== Mus musculus Ptpmt1 Phosphatidylglycerophosphatase and protein-tyrosine phosphatase 1 ==

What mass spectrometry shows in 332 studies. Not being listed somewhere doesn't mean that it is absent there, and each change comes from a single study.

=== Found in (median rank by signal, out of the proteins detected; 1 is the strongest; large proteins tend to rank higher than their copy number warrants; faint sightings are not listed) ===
- circle of Willis  rank 310 of 4000 (1 study)
- N9 microglia  rank 930 of 6300 (1 study)
- immortalized macrophages  rank 1000 of 4900 (1 study)
- sperm  rank 940 of 4200 (3 studies, 650 to 2000)
- spinal cord stem cell cultures  rank 1600 of 7700 (1 study)
- gastric epithelial cells  rank 1300 of 4400 (1 study)
- cerebral microvessels  rank 1000 of 2300 (1 study)
- cortical astrocytes  rank 1800 of 6500 (1 study)
- hepatocytes  rank 1900 of 6600 (3 studies, 720 to 2700)
- gonadal white adipocytes  rank 2000 of 7600 (1 study)
- intestinal epithelial cells  rank 2100 of 7300 (1 study)
- Hepa 1-6 cells  rank 1900 of 6100 (2 studies, 1000 to 2800)
- NSC-34 cells  rank 2000 of 6300 (1 study)
- liver-recruited macrophages  rank 1700 of 4600 (1 study)
- cardiomyocytes  rank 2000 of 5800 (2 studies, 1500 to 2400)
- subcutaneous adipose tissue  rank 2400 of 8700 (1 study)
- hepatoma cells  rank 2400 of 8600 (1 study)
- visceral adipose tissue  rank 2500 of 8700 (1 study)
- Purkinje cells  rank 1400 of 2600 (1 study)
- BV-2 cells  rank 2200 of 6200 (3 studies, 1700 to 3500)
- C2C12 myotubes  rank 2000 of 5300 (2 studies, 1700 to 2300)
- primary myoblasts  rank 2200 of 6000 (1 study)
- brown adipose tissue  rank 1900 of 4700 (8 studies, middle half 1700 to 2100)
- small cell lung cancer cells  rank 2200 of 5700 (1 study)
- skeletal muscle fibers  rank 1200 of 1800 (1 study)
- adipose tissue  rank 2300 of 6500 (1 study)
- pancreatic cancer organoids  rank 2100 of 5100 (1 study)
- cortex  rank 2400 of 6700 (1 study)
- MIN6 cells  rank 2800 of 8300 (1 study)
- astrocytes  rank 2600 of 6800 (2 studies, 1900 to 3300)
- dentate gyrus granule cell layer  rank 1900 of 3700 (1 study)
- retina  rank 2300 of 5300 (6 studies, 1100 to 4100)
- IMG microglial cells  rank 2800 of 7700 (2 studies, 2600 to 3000)
- right ventricle  rank 2200 of 4800 (2 studies, 2100 to 2300)
- Neuro-2a cells  rank 2800 of 7200 (2 studies, 2100 to 3400)
- immortalized bone marrow-derived macrophages  rank 2400 of 5700 (2 studies, 2400 to 2500)
- peritoneal macrophages  rank 2700 of 6800 (1 study)
- small intestine epithelium  rank 2300 of 4900 (1 study)
- cultured microglia  rank 2800 of 7000 (1 study)
- gastrocnemius muscle  rank 2200 of 4300 (2 studies, 1700 to 2600)
- heart infarct border zone  rank 1900 of 2900 (1 study)
- proximal colon  rank 2700 of 5900 (1 study)
- liver  rank 2600 of 5400 (56 studies, middle half 2200 to 2700)
- LM3 cells  rank 2700 of 5800 (1 study)
- Hoxb8 progenitor cells  rank 2400 of 4800 (1 study)
- left ventricle  rank 2500 of 4800 (3 studies, 2300 to 2900)
- bone marrow-derived macrophages  rank 2800 of 6300 (4 studies, 2200 to 5300)
- alveolar macrophages  rank 2300 of 4000 (1 study)
- cerebellum  rank 2800 of 6300 (6 studies, 1100 to 4400)
- heart left ventricle  rank 2300 of 4200 (3 studies, 1300 to 2900)
- epididymal white adipose tissue  rank 2700 of 5500 (4 studies, 1400 to 3200)
- heart  rank 2400 of 4600 (19 studies, middle half 2100 to 2900)
- brain endothelial cells  rank 2500 of 4900 (4 studies, 2000 to 3200)
- activated CD4+ T cells  rank 2400 of 4400 (1 study)
- soleus muscle  rank 2500 of 4900 (4 studies, 2500 to 3100)
- colon epithelial cells  rank 2800 of 5800 (4 studies, 1900 to 3300)
- ileum  rank 2900 of 6100 (1 study)
- fibroblasts  rank 3300 of 7900 (1 study)
- J774A.1 cells  rank 2900 of 5900 (1 study)
- round spermatids  rank 2900 of 6100 (2 studies, 2900 to 3000)
- cancer-associated fibroblasts  rank 2800 of 5500 (1 study)
- distal colon  rank 2900 of 6000 (1 study)
- primary neurons  rank 3600 of 9200 (1 study)
- testis  rank 3100 of 6600 (6 studies, 1200 to 6800)
- kidney  rank 3000 of 5900 (16 studies, middle half 2400 to 3700)
- thalamus  rank 3700 of 8800 (1 study)
- Ba/F3 cells  rank 2900 of 5300 (2 studies, 2600 to 3100)
- hypothalamus  rank 3100 of 6300 (5 studies, 2700 to 3500)
- hippocampal neurons  rank 3400 of 7300 (2 studies, 3000 to 3800)
- colon epithelium (Mus musculus with Citrobacter rodentium)  rank 3100 of 6300 (1 study)
- mixed forebrain culture  rank 2300 of 3300 (1 study)
- dorsal root ganglion  rank 3600 of 7900 (3 studies, 3000 to 4600)
- intestinal organoids  rank 3000 of 5300 (2 studies, 2900 to 3000)
- spinal cord macrophages  rank 3700 of 8400 (1 study)
- CD8+ T cells  rank 3400 of 7100 (7 studies, 3200 to 4800)
- osteoclasts  rank 2400 of 3400 (1 study)
- microglia  rank 3300 of 6500 (6 studies, 1700 to 4500)
- bEnd.3 cells  rank 3000 of 5300 (2 studies)
- NIH-3T3 cells  rank 3100 of 5800 (4 studies, 2200 to 3400)
- colon  rank 3900 of 8800 (3 studies, 3200 to 6400)
- RAW264.7 cells  rank 2800 of 4500 (2 studies, 1500 to 4000)
- C2C12 cells  rank 3500 of 7200 (1 study)
- Hoxb8-derived neutrophils  rank 2600 of 3900 (1 study)
- preosteoclasts  rank 3100 of 5600 (1 study)
- brain  rank 3400 of 6600 (21 studies, middle half 2900 to 3700)
- nucleus accumbens  rank 3100 of 5400 (1 study)
- small intestine  rank 3500 of 6900 (1 study)
- cerebral cortex  rank 3600 of 7000 (5 studies, 2600 to 5100)
- striatum  rank 3300 of 6100 (6 studies, 3000 to 4000)
- tenocytes  rank 3400 of 6200 (1 study)
- B16-F10 cells  rank 3700 of 7400 (1 study)
- kidney tubules  rank 3400 of 6100 (2 studies, 3100 to 3700)
- GT1-7 cells  rank 2800 of 4200 (1 study)
- hippocampus  rank 3400 of 6000 (17 studies, middle half 3100 to 3800)
- intestine  rank 3400 of 6200 (2 studies, 2500 to 4400)
- macrophages  rank 3300 of 5500 (2 studies, 2900 to 3700)
- B16 cells  rank 3300 of 5600 (1 study)
- pancreatic cancer cells  rank 3800 of 7100 (1 study)
- BMA3.1A7 cells  rank 3300 of 5500 (1 study)
- neural retina  rank 3600 of 6200 (2 studies, 2100 to 5000)
- pancreas  rank 3900 of 7400 (2 studies)
- mini-oocytes  rank 3600 of 6000 (1 study)
- kidney glomerulus  rank 4300 of 8800 (1 study)
- lung tumor  rank 3500 of 5500 (1 study)
- sciatic nerve  rank 3900 of 7000 (3 studies, 3800 to 4300)
- thoracic aorta  rank 4200 of 7900 (1 study)
- subcutaneous white adipose tissue  rank 3900 of 6900 (2 studies)
- pericytes  rank 3300 of 5000 (1 study)
- Th17 cells  rank 3700 of 6000 (1 study)
- embryonic fibroblasts  rank 4000 of 6900 (8 studies, middle half 3500 to 4300)
- stomach  rank 4200 of 7700 (3 studies, 4100 to 5300)
- T cells  rank 4200 of 7400 (1 study)
- cytotoxic T cells  rank 3900 of 6600 (3 studies, 3600 to 4600)
- Th2 cells  rank 4100 of 7100 (1 study)
- mIMCD3 cells  rank 3700 of 5400 (1 study)
- glomerulus  rank 4300 of 7400 (2 studies, 3500 to 5200)
- large intestine  rank 4400 of 7300 (1 study)
- splenic red pulp macrophages  rank 4100 of 6400 (1 study)
- skeletal muscle  rank 4500 of 7500 (2 studies, 4400 to 4500)
- blood progenitor cells  rank 4700 of 8300 (1 study)
- embryonic stem cells  rank 4300 of 6800 (7 studies, 1300 to 5600)
- diaphragm  rank 4100 of 6100 (1 study)
- pancreatic islets  rank 5000 of 8500 (2 studies, 4500 to 5400)
- thymus  rank 4900 of 8000 (1 study)
- glomeruli  rank 5400 of 9700 (1 study)
- anterior presomitic mesoderm  rank 4900 of 7800 (1 study)
- lung  rank 5200 of 8800 (4 studies, 4300 to 5900)
- ML-1 cells  rank 4800 of 7100 (1 study)
- somites  rank 5100 of 7500 (1 study)
- posterior presomitic mesoderm  rank 5300 of 7800 (1 study)
- forebrain  rank 5300 of 7600 (1 study)
- cortical neurons  rank 5800 of 8600 (1 study)
- spleen  rank 5700 of 8400 (2 studies, 5600 to 5900)

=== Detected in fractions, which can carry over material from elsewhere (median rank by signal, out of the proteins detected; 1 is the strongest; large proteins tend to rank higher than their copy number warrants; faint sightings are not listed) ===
- tail tendon, soluble fraction  rank 48 of 2500 (1 study)
- bone marrow, cytoplasm  rank 780 of 8000 (1 study)
- brown adipocytes, mitochondria  rank 820 of 3200 (1 study)
- brown adipose tissue, mitochondria  rank 1100 of 4300 (1 study)
- brain microvessels, microvascular fragments  rank 1900 of 9100 (1 study)
- liver, nuclear extract  rank 1800 of 6500 (1 study)
- hippocampus, synaptosomes  rank 2400 of 8100 (1 study)

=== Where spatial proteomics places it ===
- mitochondrion  liver, E14TG2a cells

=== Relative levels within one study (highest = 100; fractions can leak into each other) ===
- kidney 100, lung 27
- BV-2 cells 100, cultured microglia 36, microglia 22
- dorsal spinal cord 100, sciatic nerve 50, dorsal root ganglion 50, paw skin 39
- fractions of 4T1 cells: motile vesicles 100, blebbisomes 72, 2800 g pellet 8, large extracellular vesicles 7, down to small extracellular vesicles 5

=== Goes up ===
- primary B cells from mouse lymph nodes | activated vs naive | 2.6x (n=3)
- CD19+ B cells sorted from lymph nodes of adult C57BL/6 mice | LPS and IL-4 (24 h) vs naive | 1.5x (n=3)
- B cells purified from lymph nodes of adult C57BL/6 mice | anti-CD40 + IL-4 (40 h) vs naive | 2.3x (n=3)
- B cells purified from lymph nodes of adult C57BL/6 mice | anti-IgM (40 h) vs naive | 2.5x (n=3)
- B cells purified from lymph nodes of adult C57BL/6 mice | anti-IgM + anti-CD40 (40 h) vs naive | 2.9x (n=3)
- B cells purified from lymph nodes of adult C57BL/6 mice | anti-IgM + anti-CD40 + IL-4 (40 h) vs naive | 3.4x (n=3)
- B cells purified from lymph nodes of adult C57BL/6 mice | anti-IgM + IL-4 (40 h) vs naive | 2.6x (n=3)
- brain of C57BL/6J mice | 4 weeks vs 1 week of age | 2x (n=9)
- primary CD4+ T cells from mice transduced with an empty vector | CD3/CD28 activation for 24 h vs non-stimulated, empty vector | 1.7x (n=4)
- primary CD4+ T cells from mice transduced with an empty vector | CD3/CD28 activation for 48 h vs non-stimulated, empty vector | 2.2x (n=4)
- CD8+ T cells from wild-type mice | CD3/CD28 stimulation for 48 h vs not stimulated, Foxk1 knockout | 2.4x (n=4)
- mouse embryonic fibroblasts and early iPSC colonies during reprogramming with Yamanaka factors | day 3 vs day 0 of reprogramming, CYLD-deficient | 1.7x (n=3)
- immortalized mouse embryonic fibroblasts | Lonp1 siRNA knockdown (48 h) vs non-targeting siRNA | quantified only in LONP1 KD (n=3)
- 46C mouse embryonic stem cells | 2i + LIF medium vs serum + LIF medium | 2.2x (n=2)
- ultrapure mitochondria isolated from hearts of 17-week-old mice | Ssbp1 knockout vs control | 1.5x (n=5)
- Percoll-purified mitochondria from hearts of mice | Tfam knockout vs control | 1.6x (n=2)
- Percoll-purified mitochondria from hearts of mice | Mterf4 knockout vs control | 1.8x (n=4)
- Percoll-purified mitochondria from hearts of mice | Twnk knockout vs control | 1.8x (n=3)
- mouse Hepa1-6 hepatoma cells | 6-AN/Cys@ZIF-8 (24 h) vs untreated | 1.7x (n=4)
- kidney of C57BL/6J mice | 4 weeks vs 1 week of age | 2.1x (n=10)
- liver tissue of adult male C57BL/6N mice on a high-fat diet | IMT vs vehicle, both on a high-fat diet | 1.5x (n=3)
- ultrapure mitochondria isolated from liver of adult male C57BL/6N mice on a chow diet | IMT vs vehicle, both on a chow diet | 1.5x (n=3)
- ultrapure mitochondria isolated from liver of adult male C57BL/6N mice on a high-fat diet | IMT vs vehicle, both on a high-fat diet | 1.5x (n=3)
- liver of mice | liver-specific Lonp1 knockout vs wild type | 1.8x (n=3)
- mouse RAW264.7 macrophage cell line | IL-4 (48 h) vs untreated | 2.2x (n=3, technical repeats)
- sorted male germ cells from mouse testis | zygotene vs leptotene spermatocytes | 3.2x (n=3)
- sorted male germ cells from mouse testis | early pachytene vs zygotene spermatocytes | 2.2x (n=3)
- subcutaneous white adipose tissue of male C57BL/6J mice | cold (5 °C) vs thermoneutral (30 °C), 3 weeks | 2x (n=5)

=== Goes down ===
- EpCAM+ colonic epithelial cells sorted from distal colon of C57BL/6 mice | wild-type C. rodentium-attached cells (6 dpi) vs uninfected | 1.3x (n=3)
- in vitro activated cytotoxic T lymphocytes from mouse, maintained in IL-2 | Usp30 knockout vs wild type, both restimulated with anti-CD3 for 4.5 h plus cycloheximide | 1.5x (n=4)
- mouse embryonic stem cells (E14TG2a) differentiated towards epiblast-like cells | 48 h of epiblast-like cell induction vs untreated | 1.6x (n=4)
- mouse embryonic stem cells (E14TG2a) differentiated towards epiblast-like cells | 72 h of epiblast-like cell induction vs untreated | 1.5x (n=4)
- immortalized mouse macrophages (wild type) | LPS (6 h) vs untreated | 2.5x (n=3)
- immortalized mouse macrophages (wild type) | LPS (24 h) vs untreated | 2.5x (n=3)
- immortalized mouse macrophages with CRISPR MARCKS knockout | LPS (24 h) vs untreated, in MARCKS knockout cells | 1.8x (n=3)
- mitochondria isolated from liver of adult C3H/HeJ mice | DEN-induced tumor vs nontumor tissue of DEN-treated mice | 1.7x (n=9)
- right ventricle of mice | Pkp2 conditional knockout vs control | 1.8x (n=5)
- sperm from the cauda epididymis of 8-week-old male mice | Tmem232 knockout vs wild type | 2x (n=3)

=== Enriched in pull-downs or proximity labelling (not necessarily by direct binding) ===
- streptavidin pull-downs of V5-FZD4-BioID from mouse bEnd.3 brain endothelial cells vs streptavidin pull-downs of GFP-BioID from mouse bEnd.3 brain endothelial cells | FZD4-BioID pull-down vs GFP-BioID pull-down | quantified only in FZD4 bait (n=2)
- anti-FLAG pull-downs from Atg7 knockout mouse embryonic fibroblasts | ATG7(2) pull-down vs empty vector pull-down | quantified only in ATG7(2) bait (n=3)
- anti-DBT immunoprecipitates from heart lysates of mice | DBT antibody IP vs IgG IP, wild-type mice | quantified only in DBT IP WT (n=3)

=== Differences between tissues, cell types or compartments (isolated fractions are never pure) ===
- extracellular vesicles from mouse 4T1 breast cancer cells | MoVes vs small EVs | 23x higher (n=3)
- extracellular vesicles from mouse 4T1 breast cancer cells | MoVes vs large EVs | 12x higher (n=3)
- Mus musculus | cerebellum vs frontal cortex | 1.9x higher (n=8)
- Mus musculus | dorsal spinal cord vs dorsal root ganglia | 2x higher (n=6)
- Mus musculus | kidney vs brain | 1.3x lower (n=2)
- Mus musculus nuclear extract | kidney vs liver, ZT4 | 2.3x lower (n=3)
- Mus musculus nuclear extract | kidney vs liver, ZT7 | 2.7x lower (n=3)
- Mus musculus | lung vs kidney | 4.3x lower (n=3)
- Mus musculus nuclear extract | lung vs liver, ZT7 | 3.7x lower (n=3)
- Mus musculus | outer nuclear layer vs photoreceptor segments, in control mice | 22x lower (n=6)